Title: HS2ST1 – Heparan sulfate 2-O-sulfotransferase 1, Sus scrofa

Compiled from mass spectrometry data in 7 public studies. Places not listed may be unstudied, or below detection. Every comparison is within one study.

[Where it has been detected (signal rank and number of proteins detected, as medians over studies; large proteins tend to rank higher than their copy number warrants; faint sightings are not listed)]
* pancreas  rank 2300 of 6500 (2 studies, 1400 to 3300)
* granulosa cells  rank 2300 of 4300 (1 study)
* pituitary gland  rank 3100 of 6400 (1 study)
* anterior pituitary cells  rank 3200 of 6400 (1 study)
* pancreatic ductal organoids  rank 5100 of 8300 (1 study)

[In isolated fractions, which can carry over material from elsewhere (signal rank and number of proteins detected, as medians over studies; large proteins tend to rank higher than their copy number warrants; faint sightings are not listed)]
* gastric parietal cells, stimulation-associated vesicles  rank 710 of 2400 (1 study)